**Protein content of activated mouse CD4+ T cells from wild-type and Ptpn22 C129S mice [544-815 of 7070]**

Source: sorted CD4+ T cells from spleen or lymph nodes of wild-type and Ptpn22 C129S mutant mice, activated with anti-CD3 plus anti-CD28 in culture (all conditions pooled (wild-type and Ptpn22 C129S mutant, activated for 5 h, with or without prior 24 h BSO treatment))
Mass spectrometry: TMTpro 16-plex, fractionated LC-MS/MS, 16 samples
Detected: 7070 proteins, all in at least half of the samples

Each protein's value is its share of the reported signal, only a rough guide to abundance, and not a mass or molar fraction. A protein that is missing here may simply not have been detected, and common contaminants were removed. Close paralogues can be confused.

Tpp2 (Tripeptidyl-peptidase 2): 390 ppm; Arhgef6 (Rho guanine nucleotide exchange factor 6): 390 ppm; Usp9x (Ubiquitin carboxyl-terminal hydrolase 9X): 390 ppm; Rars1 (Arginine--tRNA ligase, cytoplasmic): 390 ppm; Seh1l (Nucleoporin SEH1): 380 ppm; Ctcf (Transcriptional repressor CTCF): 380 ppm; Eef1g (Elongation factor 1-gamma): 380 ppm; Dnmt1 (DNA (cytosine-5)-methyltransferase 1): 380 ppm; Exosc10 (Exosome complex component 10): 380 ppm; Ctbp1 (C-terminal-binding protein 1): 380 ppm; Gsr (Glutathione reductase, mitochondrial): 380 ppm.
Eif4b (Eukaryotic translation initiation factor 4B): 380 ppm; Acot2 (Acyl-coenzyme A thioesterase 2, mitochondrial): 380 ppm; Ywhae (14-3-3 protein epsilon): 380 ppm; Sdhb (Succinate dehydrogenase [ubiquinone] iron-sulfur subunit, mitochondrial): 380 ppm; Sgpl1 (Sphingosine-1-phosphate lyase 1): 380 ppm; Yy1 (Transcriptional repressor protein YY1): 380 ppm; Usp5 (Ubiquitin carboxyl-terminal hydrolase 5): 380 ppm; Srsf3 (Serine/arginine-rich splicing factor 3): 380 ppm; Copa (Coatomer subunit alpha): 380 ppm; Sap18 (Histone deacetylase complex subunit SAP18): 380 ppm; Api5 (Apoptosis inhibitor 5): 380 ppm.
Gpx4 (Phospholipid hydroperoxide glutathione peroxidase GPX4): 380 ppm; Dpp3 (Dipeptidyl peptidase 3): 380 ppm; Fermt3 (Fermitin family homolog 3): 380 ppm; Aldh4a1 (Delta-1-pyrroline-5-carboxylate dehydrogenase, mitochondrial): 380 ppm; Bclaf1 (Bcl-2-associated transcription factor 1): 370 ppm; Tap2 (Antigen peptide transporter 2): 370 ppm; Heatr1 (HEAT repeat-containing protein 1): 370 ppm; Hadhb (Trifunctional enzyme subunit beta, mitochondrial): 370 ppm; Poldip3 (Polymerase delta-interacting protein 3): 370 ppm; Ctnnbl1 (Beta-catenin-like protein 1): 370 ppm; Utrn (Utrophin): 370 ppm.
Evl (Ena/VASP-like protein): 370 ppm; Tfam (Transcription factor A, mitochondrial): 370 ppm; Mndal (Myeloid cell nuclear differentiation antigen-like protein): 370 ppm; Hcls1 (Hematopoietic lineage cell-specific protein): 370 ppm; Ola1 (Obg-like ATPase 1): 370 ppm; Tcerg1 (Transcription elongation regulator 1): 370 ppm; Polr2b (DNA-directed RNA polymerase II subunit RPB2): 370 ppm; Atp6v1b2 (V-type proton ATPase subunit B, brain isoform): 360 ppm; Rps3 (Small ribosomal subunit protein uS3): 360 ppm; Nfkb1 (Nuclear factor NF-kappa-B p105 subunit): 360 ppm; Snx2 (Sorting nexin-2): 360 ppm.
Map4 (Microtubule-associated protein 4): 360 ppm; Ap2a1 (AP-2 complex subunit alpha-1): 360 ppm; Lonp1 (Lon protease homolog, mitochondrial): 360 ppm; Gpx1 (Glutathione peroxidase 1): 360 ppm; Znf512 (Zinc finger protein 512): 360 ppm; Rpl14 (Large ribosomal subunit protein eL14): 360 ppm; Nup214 (Nuclear pore complex protein Nup214): 360 ppm; Zmat2 (Zinc finger matrin-type protein 2): 360 ppm; Aldh2 (Aldehyde dehydrogenase, mitochondrial): 360 ppm; Tpi1 (Triosephosphate isomerase): 360 ppm; Pitrm1 (Presequence protease, mitochondrial): 360 ppm.
Thumpd1 (THUMP domain-containing protein 1): 360 ppm; Abce1 (ATP-binding cassette sub-family E member 1): 360 ppm; Vdac2 (Non-selective voltage-gated ion channel VDAC2): 360 ppm; Dnajc7 (DnaJ homolog subfamily C member 7): 360 ppm; Actl6a (Actin-like protein 6A): 360 ppm; M6pr (Cation-dependent mannose-6-phosphate receptor): 360 ppm; Cct7 (T-complex protein 1 subunit eta): 360 ppm; Thoc2 (THO complex subunit 2): 360 ppm; U2surp (U2 snRNP-associated SURP motif-containing protein): 350 ppm; Apex1 (DNA repair nuclease/redox regulator APEX1): 350 ppm; Gar1 (H/ACA ribonucleoprotein complex subunit 1): 350 ppm.
Ppp2r1a (Serine/threonine-protein phosphatase 2A 65 kDa regulatory subunit A alpha isoform): 350 ppm; Safb2 (Scaffold attachment factor B2): 350 ppm; Csde1 (Cold shock domain-containing protein E1): 350 ppm; Nudc (Nuclear migration protein nudC): 350 ppm; Pfas (Phosphoribosylformylglycinamidine synthase): 350 ppm; Psma7 (Proteasome subunit alpha type-7): 350 ppm; Smu1 (WD40 repeat-containing protein SMU1): 350 ppm; Nop58 (Nucleolar protein 58): 350 ppm; Tmed10 (Transmembrane emp24 domain-containing protein 10): 350 ppm; Eif2s1 (Eukaryotic translation initiation factor 2 subunit 1): 350 ppm; Pspc1 (Paraspeckle component 1): 350 ppm.
Iars1 (Isoleucine--tRNA ligase, cytoplasmic): 350 ppm; Tpm3 (Tropomyosin alpha-3 chain): 350 ppm; Hars1 (Histidine--tRNA ligase, cytoplasmic): 350 ppm; Myo18a (Unconventional myosin-XVIIIa): 350 ppm; Snrpa1 (U2 small nuclear ribonucleoprotein A'): 340 ppm; Eif2s3x (Eukaryotic translation initiation factor 2 subunit 3, X-linked): 340 ppm; Lcp2 (Lymphocyte cytosolic protein 2): 340 ppm; Psma6 (Proteasome subunit alpha type-6): 340 ppm; Prkcsh (Glucosidase 2 subunit beta): 340 ppm; Abcf1 (ATP-binding cassette sub-family F member 1): 340 ppm; Tmed2 (Transmembrane emp24 domain-containing protein 2): 340 ppm.
Anxa2 (Annexin A2): 340 ppm; Ass1 (Argininosuccinate synthase): 340 ppm; Tpt1 (Translationally-controlled tumor protein): 340 ppm; Psma4 (Proteasome subunit alpha type-4): 340 ppm; Rap1b (Ras-related protein Rap-1b): 340 ppm; Gtf2f2 (General transcription factor IIF subunit 2): 340 ppm; Eif3l (Eukaryotic translation initiation factor 3 subunit L): 340 ppm; Rbbp6 (E3 ubiquitin-protein ligase RBBP6): 340 ppm; Smarcd2 (SWI/SNF-related matrix-associated actin-dependent regulator of chromatin subfamily D member 2): 340 ppm; Anxa1 (Annexin A1): 340 ppm; H1-1 (Histone H1.1): 340 ppm.
Mbd2 (Methyl-CpG-binding domain protein 2): 340 ppm; Sfxn1 (Sideroflexin-1): 340 ppm; Ppp1ca (Serine/threonine-protein phosphatase PP1-alpha catalytic subunit): 340 ppm; Srsf5 (Serine/arginine-rich splicing factor 5): 340 ppm; Arhgap9 (Rho GTPase activating protein 9): 340 ppm; Cnot1 (CCR4-NOT transcription complex subunit 1): 330 ppm; Gatd3 (Glutamine amidotransferase-like class 1 domain-containing protein 3, mitochondrial): 330 ppm; Smarca4 (SWI/SNF-related matrix-associated actin-dependent regulator of chromatin subfamily A member 4): 330 ppm; Ndufb10 (NADH dehydrogenase [ubiquinone] 1 beta subcomplex subunit 10): 330 ppm; Hsd11b1 (11-beta-hydroxysteroid dehydrogenase 1): 330 ppm; Mtch2 (Mitochondrial carrier homolog 2): 330 ppm.
Agfg1 (Arf-GAP domain and FG repeat-containing protein 1): 330 ppm; Ahsa1 (Activator of 90 kDa heat shock protein ATPase homolog 1): 330 ppm; Letm1 (Mitochondrial proton/calcium exchanger protein): 330 ppm; Trrap (Transformation/transcription domain-associated protein): 330 ppm; Dpysl2 (Dihydropyrimidinase-related protein 2): 330 ppm; Syncrip (Heterogeneous nuclear ribonucleoprotein Q): 330 ppm; Sfn (14-3-3 protein sigma): 330 ppm; Rab1b (Ras-related protein Rab-1B): 330 ppm; Lnpep (Leucyl-cystinyl aminopeptidase): 320 ppm; Itgal (Integrin alpha-L): 320 ppm; Cpsf1 (Cleavage and polyadenylation specificity factor subunit 1): 320 ppm.
Dock10 (Dedicator of cytokinesis protein 10): 320 ppm; Rpl13a (Large ribosomal subunit protein uL13): 320 ppm; Snu13 (NHP2-like protein 1): 320 ppm; Rpl18 (Large ribosomal subunit protein eL18): 320 ppm; Chtop (Chromatin target of PRMT1 protein): 320 ppm; Psmd11 (26S proteasome non-ATPase regulatory subunit 11): 320 ppm; Ahcyl2 (Putative adenosylhomocysteinase 3): 320 ppm; Prpsap2 (Phosphoribosyl pyrophosphate synthase-associated protein 2): 320 ppm; U2af1 (Splicing factor U2AF 35 kDa subunit): 320 ppm; Snd1 (Staphylococcal nuclease domain-containing protein 1): 320 ppm; Sltm (SAFB-like transcription modulator): 320 ppm.
Anxa11 (Annexin A11): 320 ppm; Rnf40 (E3 ubiquitin-protein ligase BRE1B): 320 ppm; Rpl10a (Large ribosomal subunit protein uL1): 320 ppm; Pcbp2 (Poly(rC)-binding protein 2): 320 ppm; Psma5 (Proteasome subunit alpha type-5): 320 ppm; Paics (Bifunctional phosphoribosylaminoimidazole carboxylase/phosphoribosylaminoimidazole succinocarboxamide synthetase): 320 ppm; Larp7 (La-related protein 7): 320 ppm; Grk2 (Beta-adrenergic receptor kinase 1): 310 ppm; Srp54 (Signal recognition particle subunit SRP54): 310 ppm; Fbl (rRNA 2'-O-methyltransferase fibrillarin): 310 ppm; Rps20 (Small ribosomal subunit protein uS10): 310 ppm.
Esyt2 (Extended synaptotagmin-2): 310 ppm; Uba6 (Ubiquitin-like modifier-activating enzyme 6): 310 ppm; Dctn1 (Dynactin subunit 1): 310 ppm; Hspe1 (10 kDa heat shock protein, mitochondrial): 310 ppm; Cep135 (Centrosomal protein of 135 kDa): 310 ppm; Trip12 (E3 ubiquitin-protein ligase TRIP12): 310 ppm; Rpl7a (Large ribosomal subunit protein eL8): 310 ppm; Dis3 (Exosome complex exonuclease RRP44): 310 ppm; Psmc1 (26S proteasome regulatory subunit 4): 310 ppm; Tgtp1 (T-cell-specific guanine nucleotide triphosphate-binding protein 1): 310 ppm; Hsd17b4 (Peroxisomal multifunctional enzyme type 2): 310 ppm.
Etfdh (Electron transfer flavoprotein-ubiquinone oxidoreductase, mitochondrial): 310 ppm; Gvin1 (Interferon-induced very large GTPase 1): 310 ppm; G6pdx (Glucose-6-phosphate 1-dehydrogenase X): 310 ppm; Nfatc2 (Nuclear factor of activated T-cells, cytoplasmic 2): 310 ppm; Cpne1 (Copine-1): 310 ppm; Stat5a (Signal transducer and activator of transcription 5A): 310 ppm; Idh2 (Isocitrate dehydrogenase [NADP], mitochondrial): 310 ppm; Ranbp1 (Ran-specific GTPase-activating protein): 310 ppm; Rtf1 (RNA polymerase-associated protein RTF1 homolog): 300 ppm; Utp20 (Small subunit processome component 20 homolog): 300 ppm; Fabp5 (Fatty acid-binding protein 5): 300 ppm.
Ankrd44 (Serine/threonine-protein phosphatase 6 regulatory ankyrin repeat subunit B): 300 ppm; Pik3r1 (Phosphatidylinositol 3-kinase regulatory subunit alpha): 300 ppm; Tars1 (Threonine--tRNA ligase 1, cytoplasmic): 300 ppm; Coro7 (Coronin-7): 300 ppm; Rasa3 (Ras GTPase-activating protein 3): 300 ppm; Vps4b (Vacuolar protein sorting-associated protein 4B): 300 ppm; Eif4g2 (Eukaryotic translation initiation factor 4 gamma 2): 300 ppm; Pip4k2a (Phosphatidylinositol 5-phosphate 4-kinase type-2 alpha): 300 ppm; Ptges3 (Prostaglandin E synthase 3): 300 ppm; Txn (Thioredoxin): 300 ppm; Gimap5 (GTPase IMAP family member 5): 300 ppm.
Eci1 (Enoyl-CoA delta isomerase 1, mitochondrial): 300 ppm; Sae1 (SUMO-activating enzyme subunit 1): 300 ppm; Slc27a4 (Long-chain fatty acid transport protein 4): 300 ppm; Tmpo (Lamina-associated polypeptide 2, isoforms alpha/zeta): 300 ppm; Rpl23 (Large ribosomal subunit protein uL14): 300 ppm; Rpl17 (Large ribosomal subunit protein uL22): 300 ppm; Nxf1 (Nuclear RNA export factor 1): 300 ppm; Trap1 (Heat shock protein 75 kDa, mitochondrial): 300 ppm; Psmc2 (26S proteasome regulatory subunit 7): 300 ppm; Supt6h (Transcription elongation factor SPT6): 300 ppm; Caprin1 (Caprin-1): 300 ppm.
Ptbp3 (Polypyrimidine tract-binding protein 3): 300 ppm; Gm20425: 300 ppm; Hnrnpa1 (Heterogeneous nuclear ribonucleoprotein A1): 290 ppm; Smarca2 (SWI/SNF-related matrix-associated actin-dependent regulator of chromatin subfamily A member 2): 290 ppm; Psmc5 (26S proteasome regulatory subunit 8): 290 ppm; Sin3a (Paired amphipathic helix protein Sin3a): 290 ppm; Rack1 (Small ribosomal subunit protein RACK1): 290 ppm; Fus (RNA-binding protein FUS): 290 ppm; Dnajc13 (DnaJ heat shock protein family (Hsp40) member C13): 290 ppm; Bin1 (Myc box-dependent-interacting protein 1): 290 ppm; Clint1 (Clathrin interactor 1): 290 ppm.
Xrcc5 (X-ray repair cross-complementing protein 5): 290 ppm; Cds2 (Phosphatidate cytidylyltransferase 2): 290 ppm; Nup50 (Nuclear pore complex protein Nup50): 290 ppm; Mapk1 (Mitogen-activated protein kinase 1): 290 ppm; Vdac1 (Non-selective voltage-gated ion channel VDAC1): 290 ppm; Huwe1 (E3 ubiquitin-protein ligase HUWE1): 290 ppm; Acsf2 (Medium-chain acyl-CoA ligase ACSF2, mitochondrial): 290 ppm; Got1 (Aspartate aminotransferase, cytoplasmic): 290 ppm; Chmp1a (Charged multivesicular body protein 1a): 290 ppm; Pcna (Proliferating cell nuclear antigen): 290 ppm; Wasf2 (Actin-binding protein WASF2): 290 ppm.
Dgka (Diacylglycerol kinase alpha): 290 ppm; Atrx (Transcriptional regulator ATRX): 290 ppm; Srp68 (Signal recognition particle subunit SRP68): 290 ppm; Ccar1 (Cell division cycle and apoptosis regulator protein 1): 290 ppm; Nap1l4 (Nucleosome assembly protein 1-like 4): 280 ppm; Safb (Scaffold attachment factor B1): 280 ppm; Pnkp (Bifunctional polynucleotide phosphatase/kinase): 280 ppm; Hdgfl2 (Hepatoma-derived growth factor-related protein 2): 280 ppm; Prkcq (Protein kinase C theta type): 280 ppm; Pcca (Propionyl-CoA carboxylase alpha chain, mitochondrial): 280 ppm; Aip (AH receptor-interacting protein): 280 ppm.
Pura (Transcriptional activator protein Pur-alpha): 280 ppm; Pacsin1 (Protein kinase C and casein kinase substrate in neurons protein 1): 280 ppm; Pik3cd (Phosphatidylinositol 4,5-bisphosphate 3-kinase catalytic subunit delta isoform): 280 ppm; Rab14 (Ras-related protein Rab-14): 280 ppm; Sec31a (Protein transport protein Sec31A): 280 ppm; Usp14 (Ubiquitin carboxyl-terminal hydrolase 14): 280 ppm; Rrp12 (RRP12-like protein): 280 ppm; Casp1 (Caspase-1): 280 ppm; Strn (Striatin): 280 ppm; Stag2 (Cohesin subunit SA-2): 280 ppm; Psma1 (Proteasome subunit alpha type-1): 280 ppm.
Nsfl1c (NSFL1 cofactor p47): 280 ppm; Mlec (Malectin): 280 ppm; Cast (Calpastatin): 280 ppm; D8Ertd738e (Leydig cell tumor 10 kDa protein homolog): 280 ppm; Msh6 (DNA mismatch repair protein Msh6): 280 ppm; Prkar1a (cAMP-dependent protein kinase type I-alpha regulatory subunit): 280 ppm; Nckap1l (Nck-associated protein 1-like): 280 ppm; Rpl32 (Large ribosomal subunit protein eL32): 280 ppm; Mdn1 (Midasin): 280 ppm; Ndufs7 (NADH dehydrogenase [ubiquinone] iron-sulfur protein 7, mitochondrial): 270 ppm; Rpl21 (Large ribosomal subunit protein eL21): 270 ppm.
Smarcc1 (SWI/SNF complex subunit SMARCC1): 270 ppm; Xpo7 (Exportin-7): 270 ppm; Ipo5 (Importin-5): 270 ppm; Snx1 (Sorting nexin-1): 270 ppm; Cdc37 (Hsp90 co-chaperone Cdc37): 270 ppm; Ddx19a (ATP-dependent RNA helicase DDX19A): 270 ppm; Sart1 (U4/U6.U5 tri-snRNP-associated protein 1): 270 ppm; Pgd (6-phosphogluconate dehydrogenase, decarboxylating): 270 ppm; Ak2 (Adenylate kinase 2, mitochondrial): 270 ppm; Bptf (Bromodomain PHD finger transcription factor): 270 ppm; Srrm1 (Serine/arginine repetitive matrix protein 1): 270 ppm.
Nop14 (Nucleolar protein 14): 270 ppm; Cul4b (Cullin-4B): 270 ppm; Epb41l2 (Band 4.1-like protein 2): 270 ppm; Psmd7 (26S proteasome non-ATPase regulatory subunit 7): 270 ppm; Tnpo1 (Transportin-1): 270 ppm; Mad1l1 (Mitotic spindle assembly checkpoint protein MAD1): 270 ppm; Tcea1 (Transcription elongation factor A protein 1): 270 ppm; Phgdh (D-3-phosphoglycerate dehydrogenase): 270 ppm; Smc6 (Structural maintenance of chromosomes protein 6): 270 ppm; Ptpn11 (Tyrosine-protein phosphatase non-receptor type 11): 270 ppm; Ppp2cb (Serine/threonine-protein phosphatase 2A catalytic subunit beta isoform): 270 ppm.
Crocc (Rootletin): 270 ppm; Rab18 (Ras-related protein Rab-18): 270 ppm; Mogs (Mannosyl-oligosaccharide glucosidase): 270 ppm; Sympk (Symplekin): 270 ppm; Arid1a (AT-rich interactive domain-containing protein 1A): 270 ppm; Inpp5b (Type II inositol 1,4,5-trisphosphate 5-phosphatase): 270 ppm; Vps35 (Vacuolar protein sorting-associated protein 35): 270 ppm; Nipsnap2 (Protein NipSnap homolog 2): 270 ppm.